# gcvT Aminomethyltransferase in Escherichia coli

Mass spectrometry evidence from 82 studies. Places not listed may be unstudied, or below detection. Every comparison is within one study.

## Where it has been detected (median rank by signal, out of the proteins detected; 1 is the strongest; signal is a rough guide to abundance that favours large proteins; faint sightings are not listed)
cultured cells (Escherichia coli with Piromyces finnis): #130 of 1600 (1 study)
biofilm: #200 of 2100 (2 studies, 140 to 270)
biofilm (Proteus mirabilis with Escherichia coli with Enterococcus faecalis): #340 of 5700 (1 study)
cultured cells (Escherichia coli with Eggerthella lenta): #170 of 1300 (1 study)
biofilm (Proteus mirabilis with Escherichia coli): #370 of 5300 (1 study)
adhered cells: #240 of 1000 (1 study)
cultured cells: #300 of 1600 (68 studies, middle half 180 to 500)
cultured cells (Escherichia coli with Escherichia phage hildybeyeler): #450 of 2400 (1 study)
cultured cells (Escherichia coli with Escherichia virus T7): #550 of 2700 (1 study)
SNU-C5 cells (Homo sapiens with Escherichia coli): #5900 of 9100 (1 study)

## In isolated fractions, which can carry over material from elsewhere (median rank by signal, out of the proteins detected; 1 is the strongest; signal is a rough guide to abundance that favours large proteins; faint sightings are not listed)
colony biofilm, outer membrane and extracellular matrix: #51 of 610 (1 study)
cultured cells, Tris-soluble fraction: #130 of 830 (1 study)
cultured cells, inclusion bodies: #210 of 1100 (1 study)
cultured cells, OOPS interphase: #280 of 1100 (1 study)
cultured cells, insoluble fraction: #430 of 2000 (2 studies, 390 to 480)
cultured cells, soluble high molecular weight fraction: #420 of 1800 (1 study)
cultured cells, soluble fraction: #480 of 2100 (1 study)

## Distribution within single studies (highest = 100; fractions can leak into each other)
fractions of cultured cells: Tris-soluble fraction 100

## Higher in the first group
editing-deficient IleRS vs wild-type IleRS, both with clpB deletion and valine added — Escherichia coli K-12 cells — 1.6-fold (n=4)
valine added vs no addition, editing-deficient IleRS with clpB deletion — Escherichia coli K-12 cells — 2.2-fold (n=4)
norvaline added vs no addition, editing-deficient IleRS with clpB deletion — Escherichia coli K-12 cells — 2.5-fold (n=4)
valine added vs no addition, editing-deficient IleRS — Escherichia coli K-12 cells — 1.9-fold (n=4)
norvaline added vs no addition, editing-deficient IleRS — Escherichia coli K-12 cells — 2.3-fold (n=4)
aerobic vs anaerobic growth, wild type — uropathogenic Escherichia coli CFT073 cells grown in MOPS glucose minimal medium — 2-fold (n=3)
exponential phase vs lag phase — Escherichia coli K-12 DH5α cells grown in M9LB medium — 1.6-fold (n=3)
0.95 mM glyphosate added at 4 h (acute) vs vehicle control — Escherichia coli K-12 MG1655 cultures in minimal medium — 1.7-fold (n=3)
glucose plus casamino acids vs glucose only, wild type — Escherichia coli BW25113 cells grown in M9 minimal medium — 3.6-fold (n=3)
glucose plus casamino acids vs glucose only, argR deletion — Escherichia coli BW25113 cells grown in M9 minimal medium — 3.9-fold (n=3)
glucose plus casamino acids vs glucose only, strain LY177 — Escherichia coli cells grown in M9 minimal medium — 3.8-fold (n=3)
Resc4 expression vs natural metC expression — soluble fraction of E. coli delta metC cells grown in minimal medium to stationary phase — 1.9-fold (n=3)
EPEC-1 TirAA infection (2 h) vs uninfected — human SNU-C5 colorectal cancer cells — 37-fold (n=2)

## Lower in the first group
pta mutant vs wild type — Escherichia coli cells — 2.5-fold (n=3)
dnaKJ deletion vs wild type — Escherichia coli MG1655 cells grown in LB — 1.5-fold (n=2)
periplasmic hGH production (DsbA signal peptide) vs empty vector — Escherichia coli W3110 Δrha cells carrying a rhamnose-inducible expression vector, grown in LB — 2.1-fold (n=3)
periplasmic hGH production (OmpA signal peptide) vs empty vector — Escherichia coli W3110 Δrha cells carrying a rhamnose-inducible expression vector, grown in LB — 1.6-fold (n=3)
fur ryhB double deletion vs wild type, aerobic growth — uropathogenic Escherichia coli CFT073 cells grown in MOPS glucose minimal medium — 2.4-fold (n=3)
90 min outgrowth vs stationary phase (0 min) — Escherichia coli K-12 cells growing in LB — 5.7-fold (n=2)
miaA deletion vs wild type — extraintestinal pathogenic Escherichia coli strain UTI89 grown in LB to mid-log phase — 3-fold (n=3)
relA spoT double mutant vs wild type — Escherichia coli MG1655 cultures grown to mid-log phase — 5.8-fold (n=3)
early stationary phase vs exponential phase — Escherichia coli K-12 DH5α cells grown in M9LB medium — 1.9-fold (n=3)
early stationary phase vs exponential phase — OOPS interphase (protein-RNA adducts) from UV-cross-linked Escherichia coli K-12 DH5α cells grown in M9LB medium — 1.5-fold (n=3)
sdsR deletion vs wild type — Escherichia coli K-12 MG1655 cells grown in Gutnick minimal medium and nitrogen-starved for 24 h — 1.7-fold (n=3)
nitroxoline-resistant mutant M1 vs wild type — Escherichia coli ATCC 25922 grown to early stationary phase in Mueller-Hinton broth — 1.7-fold (n=4)
lon E240K suppressor vs rnpA49 parent, both at 40 C — Escherichia coli K-12 MG1655 cultures — 1.3-fold (n=2)
recA deletion vs wild type, both treated with ciprofloxacin — Escherichia coli ATCC 25922 cultures in LB medium — 2.5-fold (n=6)
recA deletion vs wild type, both treated with ciprofloxacin — Escherichia coli clinical isolate FI14 cultures in LB medium — 2.1-fold (n=6)
tusA deletion vs wild type — Escherichia coli BW25113 cells grown anaerobically in LB with nitrate — 2.7-fold (n=3)
mnmA deletion vs wild type — Escherichia coli BW25113 cells grown anaerobically in LB with nitrate — 2.4-fold (n=3)
corramycin (0.125x MIC) vs DMSO — Escherichia coli ATCC 25922 cells grown in LB to early stationary phase — 2.2-fold (n=4)

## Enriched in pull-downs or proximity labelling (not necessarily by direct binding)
Ap3A photoaffinity probe with UV vs beads only — streptavidin pull-downs from wild-type Escherichia coli cell lysate — 7.7-fold (n=3)
Ap3A photoaffinity probe vs control compound con-1 — streptavidin pull-downs from wild-type Escherichia coli cell lysate — 5-fold (n=3)
Ap4A photoaffinity probe with UV vs beads only — streptavidin pull-downs from wild-type Escherichia coli cell lysate — 24-fold (n=3)
Ap4A photoaffinity probe vs control compound con-1 — streptavidin pull-downs from wild-type Escherichia coli cell lysate — 16-fold (n=3)
Ap4A photoaffinity probe with UV vs without UV — streptavidin pull-downs from wild-type Escherichia coli cell lysate — 17-fold (n=3)
phosphohistidine analog probe pull-down vs methyl control probe pull-down — photoaffinity probe streptavidin pull-downs from Escherichia coli K-12 lysate — 3.9-fold (n=3)

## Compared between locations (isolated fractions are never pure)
outer membrane vesicles vs parent whole bacteria — Escherichia coli cultured cells — 12-fold lower (n=3)